Uncharacterized protein (SSU72), Cavia porcellus

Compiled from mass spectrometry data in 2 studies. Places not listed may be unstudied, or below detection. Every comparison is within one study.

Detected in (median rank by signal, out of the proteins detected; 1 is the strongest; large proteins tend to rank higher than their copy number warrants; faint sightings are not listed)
* retina; rank 3300 of 6600 (1 study)
* choroid; rank 4100 of 6700 (1 study)

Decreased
* aortic constriction plus isoproterenol heart failure vs sham control [left ventricle free wall of guinea pig hearts]: 1.4-fold (n=4)